== Phosphoribosyl pyrophosphate synthase-associated protein 2 (prpsap2) in Danio rerio ==

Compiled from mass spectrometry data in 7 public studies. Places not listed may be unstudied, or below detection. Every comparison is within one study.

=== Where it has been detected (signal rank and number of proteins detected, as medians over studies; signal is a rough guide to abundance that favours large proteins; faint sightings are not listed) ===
PAC2 cells [no. 1400 of 6400 (1 study)]
embryo [no. 1500 of 3800 (1 study)]
ventricle [no. 2100 of 5000 (1 study)]
atrium [no. 2300 of 5300 (1 study)]
eye [no. 1800 of 2700 (1 study)]
larval trunk [no. 2800 of 5700 (1 study)]
liver [no. 2700 of 5200 (1 study)]

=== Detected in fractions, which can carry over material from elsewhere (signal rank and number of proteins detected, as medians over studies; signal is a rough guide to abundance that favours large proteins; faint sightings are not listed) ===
lens, nucleus [no. 410 of 1500 (1 study)]
lens, cortex [no. 470 of 1600 (1 study)]